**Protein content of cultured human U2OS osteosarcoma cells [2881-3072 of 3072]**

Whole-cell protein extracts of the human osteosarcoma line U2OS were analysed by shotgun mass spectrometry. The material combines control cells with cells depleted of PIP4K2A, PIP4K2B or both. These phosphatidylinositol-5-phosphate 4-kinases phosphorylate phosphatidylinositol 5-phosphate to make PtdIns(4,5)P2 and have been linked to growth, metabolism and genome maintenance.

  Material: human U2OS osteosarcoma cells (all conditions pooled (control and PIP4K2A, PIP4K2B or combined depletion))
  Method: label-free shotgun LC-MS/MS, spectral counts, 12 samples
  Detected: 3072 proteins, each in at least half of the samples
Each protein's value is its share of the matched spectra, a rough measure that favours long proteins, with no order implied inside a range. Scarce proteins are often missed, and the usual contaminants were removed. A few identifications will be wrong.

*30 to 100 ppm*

| gene | protein id | name |
| --- | --- | --- |
| BCAS3 | Q9H6U6 | BCAS3 microtubule associated cell migration factor |
| C17orf75 | Q9HAS0 | Protein Njmu-R1 |
| CDC45 | O75419 | Cell division control protein 45 homolog |
| EHMT2 | Q96KQ7 | Histone-lysine N-methyltransferase EHMT2 |
| ERAL1 | O75616 | GTPase Era, mitochondrial |
| EXOC8 | Q8IYI6 | Exocyst complex component 8 |
| HEXB | P07686 | Beta-hexosaminidase subunit beta |
| KNTC1 | P50748 | Kinetochore-associated protein 1 |
| MAGED1 | Q9Y5V3 | Melanoma-associated antigen D1 |
| MED15 | Q96RN5 | Mediator of RNA polymerase II transcription subunit 15 |
| MED23 | Q9ULK4 | Mediator of RNA polymerase II transcription subunit 23 |
| MFGE8 | Q08431 | Lactadherin |
| MFN2 | O95140 | Mitofusin-2 |
| MICOS13 | Q5XKP0 | MICOS complex subunit MIC13 |
| MINPP1 | Q9UNW1 | Multiple inositol polyphosphate phosphatase 1 |
| MYH14 | Q7Z406 | Myosin-14 |
| NF1 | P21359 | Neurofibromin |
| NHP2 | Q9NX24 | H/ACA ribonucleoprotein complex subunit 2 |
| NUDT16 | Q96DE0 | U8 snoRNA-decapping enzyme |
| NUP88 | Q99567 | Nuclear pore complex protein Nup88 |
| OPTN | Q96CV9 | Optineurin |
| ORMDL3 | Q8N138 | ORM1-like protein 3 |
| PLCB3 | Q01970 | 1-phosphatidylinositol 4,5-bisphosphate phosphodiesterase beta-3 |
| QTRT2 | Q9H974 | Queuine tRNA-ribosyltransferase accessory subunit 2 |
| RBM12B | Q8IXT5 | RNA-binding protein 12B |
| RING1 | Q06587 | E3 ubiquitin-protein ligase RING1 |
| RUSF1 | Q96GQ5 | RUS family member 1 |
| SERPINB1 | P30740 | Leukocyte elastase inhibitor |
| SLC12A4 | Q9UP95 | Solute carrier family 12 member 4 |
| SLC25A15 | Q9Y619 | Mitochondrial ornithine transporter 1 |
| SMARCA1 | P28370 | SWI/SNF-related matrix-associated actin-dependent regulator of chromatin subfamily A member 1 |
| STRBP | Q96SI9 | Spermatid perinuclear RNA-binding protein |
| SUN2 | Q9UH99 | SUN domain-containing protein 2 |
| TAF2 | Q6P1X5 | Transcription initiation factor TFIID subunit 2 |
| TFB1M | Q8WVM0 | Dimethyladenosine transferase 1, mitochondrial |
| TOR1AIP2 | Q8NFQ8 | Torsin-1A-interacting protein 2 |
| TUBGCP3 | Q96CW5 | Gamma-tubulin complex component 3 |
| VAMP2 | P63027 | Vesicle-associated membrane protein 2 |
| WASHC3 | Q9Y3C0 | WASH complex subunit 3 |
| YY1 | P25490 | Transcriptional repressor protein YY1 |

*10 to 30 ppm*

| gene | accession | protein |
| --- | --- | --- |
| AAMP | Q13685 | Angio-associated migratory cell protein |
| ACADSB | P45954 | Short/branched chain specific acyl-CoA dehydrogenase, mitochondrial |
| ACSF3 | Q4G176 | Malonate--CoA ligase ACSF3, mitochondrial |
| ADAM10 | O14672 | Disintegrin and metalloproteinase domain-containing protein 10 |
| ANAPC7 | Q9UJX3 | Anaphase-promoting complex subunit 7 |
| ANKRD28 | O15084 | Serine/threonine-protein phosphatase 6 regulatory ankyrin repeat subunit A |
| APPL1 | Q9UKG1 | DCC-interacting protein 13-alpha |
| ARHGEF40 | Q8TER5 | Rho guanine nucleotide exchange factor 40 |
| BAG5 | Q9UL15 | BAG family molecular chaperone regulator 5 |
| BAIAP2L1 | Q9UHR4 | BAR/IMD domain-containing adapter protein 2-like 1 |
| BCL7A | Q4VC05 | B-cell CLL/lymphoma 7 protein family member A |
| BICD2 | Q8TD16 | Protein bicaudal D homolog 2 |
| BRD2 | P25440 | Bromodomain-containing protein 2 |
| C11orf54 | Q9H0W9 | Ester hydrolase C11orf54 |
| C2orf69 | Q8N8R5 | Mitochondrial protein C2orf69 |
| C5orf22 | Q49AR2 | UPF0489 protein C5orf22 |
| CAB39 | Q9Y376 | Calcium-binding protein 39 |
| CASK | O14936 | Peripheral plasma membrane protein CASK |
| CCZ1 | P86791 | Vacuolar fusion protein CCZ1 homolog |
| CD276 | Q5ZPR3 | CD276 antigen |
| CHAMP1 | Q96JM3 | Chromosome alignment-maintaining phosphoprotein 1 |
| CHD1L | Q86WJ1 | Chromodomain-helicase-DNA-binding protein 1-like |
| CHMP7 | Q8WUX9 | Charged multivesicular body protein 7 |
| COMMD4 | Q9H0A8 | COMM domain-containing protein 4 |
| CTNNAL1 | Q9UBT7 | Alpha-catulin |
| CWC15 | Q9P013 | Spliceosome-associated protein CWC15 homolog |
| CWF19L1 | Q69YN2 | CWF19-like protein 1 |
| DAZAP1 | Q96EP5 | DAZ-associated protein 1 |
| DCUN1D5 | Q9BTE7 | DCN1-like protein 5 |
| DDX10 | Q13206 | Probable ATP-dependent RNA helicase DDX10 |
| DGKA | P23743 | Diacylglycerol kinase alpha |
| DLGAP2 | Q9P1A6 | Disks large-associated protein 2 |
| DNMBP | Q6XZF7 | Dynamin-binding protein |
| DNPH1 | O43598 | 5-hydroxymethyl-dUMP N-hydrolase |
| DPP7 | Q9UHL4 | Dipeptidyl peptidase 2 |
| DPYSL4 | O14531 | Dihydropyrimidinase-related protein 4 |
| DUS2 | Q9NX74 | tRNA-dihydrouridine(20) synthase [NAD(P)+]-like |
| ECD | O95905 | Protein ecdysoneless homolog |
| ENO3 | P13929 | Beta-enolase |
| ERI1 | Q8IV48 | 3'-5' exoribonuclease 1 |
| FLT1 | P17948 | Vascular endothelial growth factor receptor 1 |
| FNBP4 | Q8N3X1 | Formin-binding protein 4 |
| FNTA | P49354 | Protein farnesyltransferase/geranylgeranyltransferase type-1 subunit alpha |
| FRMD6 | Q96NE9 | FERM domain-containing protein 6 |
| FSTL1 | Q12841 | Follistatin-related protein 1 |
| GPAA1 | O43292 | GPI-anchor transamidase component GPAA1 |
| GPRIN1 | Q7Z2K8 | G protein-regulated inducer of neurite outgrowth 1 |
| GSPT2 | Q8IYD1 | Eukaryotic peptide chain release factor GTP-binding subunit ERF3B |
| GTF2F2 | P13984 | General transcription factor IIF subunit 2 |
| GTF2H4 | Q92759 | General transcription factor IIH subunit 4 |
| HGH1 | Q9BTY7 | Protein HGH1 homolog |
| HIP1 | O00291 | Huntingtin-interacting protein 1 |
| HMG20A | Q9NP66 | High mobility group protein 20A |
| HMOX1 | P09601 | Heme oxygenase 1 |
| HOOK3 | Q86VS8 | Protein Hook homolog 3 |
| HSD17B12 | Q53GQ0 | Very-long-chain 3-oxoacyl-CoA reductase |
| IER3IP1 | Q9Y5U9 | Immediate early response 3-interacting protein 1 |
| INTS1 | Q8N201 | Integrator complex subunit 1 |
| IPO8 | O15397 | Importin-8 |
| IREB2 | P48200 | Iron-responsive element-binding protein 2 |
| ITGB2 | P05107 | Integrin beta-2 |
| LAMA2 | P24043 | Laminin subunit alpha-2 |
| LCLAT1 | Q6UWP7 | Lysocardiolipin acyltransferase 1 |
| LEMD3 | Q9Y2U8 | Inner nuclear membrane protein Man1 |
| LIMS1 | P48059 | LIM and senescent cell antigen-like-containing domain protein 1 |
| LLPH | Q9BRT6 | Protein LLP homolog |
| LMO7 | Q8WWI1 | LIM domain only protein 7 |
| LNPK | Q9C0E8 | Endoplasmic reticulum junction formation protein lunapark |
| LPCAT4 | Q643R3 | Lysophospholipid acyltransferase LPCAT4 |
| LRRFIP2 | Q9Y608 | Leucine-rich repeat flightless-interacting protein 2 |
| LYAR | Q9NX58 | Cell growth-regulating nucleolar protein |
| MAN2A1 | Q16706 | Alpha-mannosidase 2 |
| MBD2 | Q9UBB5 | Methyl-CpG-binding domain protein 2 |
| MEAK7 | Q6P9B6 | MTOR-associated protein MEAK7 |
| MED24 | O75448 | Mediator of RNA polymerase II transcription subunit 24 |
| MEPCE | Q7L2J0 | 7SK snRNA methylphosphate capping enzyme |
| MFN1 | Q8IWA4 | Mitofusin-1 |
| MGAT2 | Q10469 | Alpha-1,6-mannosyl-glycoprotein 2-beta-N-acetylglucosaminyltransferase |
| MICU1 | Q9BPX6 | Calcium uptake protein 1, mitochondrial |
| MRC2 | Q9UBG0 | C-type mannose receptor 2 |
| MRFAP1 | Q9Y605 | MORF4 family-associated protein 1 |
| MVD | P53602 | Diphosphomevalonate decarboxylase |
| NAA35 | Q5VZE5 | N-alpha-acetyltransferase 35, NatC auxiliary subunit |
| NADK2 | Q4G0N4 | NAD kinase 2, mitochondrial |
| NDRG2 | Q9UN36 | Protein NDRG2 |
| NDUFA13 | Q9P0J0 | NADH dehydrogenase [ubiquinone] 1 alpha subcomplex subunit 13 |
| NDUFA2 | O43678 | NADH dehydrogenase [ubiquinone] 1 alpha subcomplex subunit 2 |
| NIPSNAP2 | O75323 | Protein NipSnap homolog 2 |
| NSD2 | O96028 | Histone-lysine N-methyltransferase NSD2 |
| NUDT10 | Q8NFP7 | Diphosphoinositol polyphosphate phosphohydrolase 3-alpha |
| OTUD4 | Q01804 | OTU domain-containing protein 4 |
| PANX1 | Q96RD7 | Pannexin-1 |
| PARP4 | Q9UKK3 | Protein mono-ADP-ribosyltransferase PARP4 |
| PDIA5 | Q14554 | Protein disulfide-isomerase A5 |
| PDP1 | Q9P0J1 | [Pyruvate dehydrogenase [acetyl-transferring]]-phosphatase 1, mitochondrial |
| PFKFB2 | O60825 | 6-phosphofructo-2-kinase/fructose-2,6-bisphosphatase 2 |
| PHAX | Q9H814 | Phosphorylated adapter RNA export protein |
| PIGS | Q96S52 | GPI-anchor transamidase component PIGS |
| PIGU | Q9H490 | GPI-anchor transamidase component PIGU |
| PIP4K2A | P48426 | Phosphatidylinositol 5-phosphate 4-kinase type-2 alpha |
| PLBD2 | Q8NHP8 | Putative phospholipase B-like 2 |
| PNO1 | Q9NRX1 | RNA-binding protein PNO1 |
| POGLUT3 | Q7Z4H8 | Protein O-glucosyltransferase 3 |
| PPP1R14B | Q96C90 | Protein phosphatase 1 regulatory subunit 14B |
| PRAME | P78395 | Melanoma antigen preferentially expressed in tumors |
| PRKCG | P05129 | Protein kinase C gamma type |
| PRKRIP1 | Q9H875 | PRKR-interacting protein 1 |
| PTBP3 | O95758 | Polypyrimidine tract-binding protein 3 |
| RABGGTA | Q92696 | Geranylgeranyl transferase type-2 subunit alpha |
| RNF2 | Q99496 | E3 ubiquitin-protein ligase RING2 |
| RPL22L1 | Q6P5R6 | Ribosomal protein eL22-like |
| RPUSD2 | Q8IZ73 | Pseudouridylate synthase RPUSD2 |
| RRAGC | Q9HB90 | Ras-related GTP-binding protein C |
| RSF1 | Q96T23 | Remodeling and spacing factor 1 |
| SENP3 | Q9H4L4 | Sentrin-specific protease 3 |
| SERPINB6 | P35237 | Serpin B6 |
| SH3PXD2B | A1X283 | SH3 and PX domain-containing protein 2B |
| SNX4 | O95219 | Sorting nexin-4 |
| SPAG5 | Q96R06 | Sperm-associated antigen 5 |
| SPAG7 | O75391 | Sperm-associated antigen 7 |
| SRA1 | Q9HD15 | Steroid receptor RNA activator 1 |
| ST6GALNAC1 | Q9NSC7 | Alpha-N-acetylgalactosaminide alpha-2,6-sialyltransferase 1 |
| STK3 | Q13188 | Serine/threonine-protein kinase 3 |
| STOM | P27105 | Stomatin |
| STRIP1 | Q5VSL9 | Striatin-interacting protein 1 |
| SYAP1 | Q96A49 | Synapse-associated protein 1 |
| TAB1 | Q15750 | TGF-beta-activated kinase 1 and MAP3K7-binding protein 1 |
| TBC1D1 | Q86TI0 | TBC1 domain family member 1 |
| TBCC | Q15814 | Tubulin-specific chaperone C |
| TCAF1 | Q9Y4C2 | TRPM8 channel-associated factor 1 |
| TDRD6 | O60522 | Tudor domain-containing protein 6 |
| TFIP11 | Q9UBB9 | Tuftelin-interacting protein 11 |
| THOC5 | Q13769 | THO complex subunit 5 |
| TIMM10 | P62072 | Mitochondrial import inner membrane translocase subunit Tim10 |
| TIMM21 | Q9BVV7 | Mitochondrial import inner membrane translocase subunit Tim21 |
| TNS3 | Q68CZ2 | Tensin-3 |
| TOMM7 | Q9P0U1 | Mitochondrial import receptor subunit TOM7 homolog |
| TRAF3IP3 | Q9Y228 | TRAF3-interacting JNK-activating modulator |
| TUSC3 | Q13454 | Dolichyl-diphosphooligosaccharide--protein glycosyltransferase subunit TUSC3 |
| UACA | Q9BZF9 | Uveal autoantigen with coiled-coil domains and ankyrin repeats |
| UBE2G1 | P62253 | Ubiquitin-conjugating enzyme E2 G1 |
| UBE2Q1 | Q7Z7E8 | Ubiquitin-conjugating enzyme E2 Q1 |
| UBL7 | Q96S82 | Ubiquitin-like protein 7 |
| UBXN6 | Q9BZV1 | UBX domain-containing protein 6 |
| UBXN7 | O94888 | UBX domain-containing protein 7 |
| URB1 | O60287 | Nucleolar pre-ribosomal-associated protein 1 |
| USP3 | Q9Y6I4 | Ubiquitin carboxyl-terminal hydrolase 3 |
| VPS16 | Q9H269 | Vacuolar protein sorting-associated protein 16 homolog |
| WDR33 | Q9C0J8 | pre-mRNA 3' end processing protein WDR33 |
| WDR74 | Q6RFH5 | WD repeat-containing protein 74 |
| ZC3H14 | Q6PJT7 | Zinc finger CCCH domain-containing protein 14 |
| ZPR1 | O75312 | Zinc finger protein ZPR1 |